# Os03g0833100, Os03g0833100 protein, Oryza sativa

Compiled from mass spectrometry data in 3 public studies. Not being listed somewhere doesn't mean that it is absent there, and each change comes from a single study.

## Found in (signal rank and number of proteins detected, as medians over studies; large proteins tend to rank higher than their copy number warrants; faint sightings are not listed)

shoot (Oryza sativa with Rhizoctonia solani) | no. 2500 of 4300 (1 study)
shoot | no. 2600 of 4300 (1 study)
leaf | no. 4300 of 7700 (2 studies, 3900 to 4700)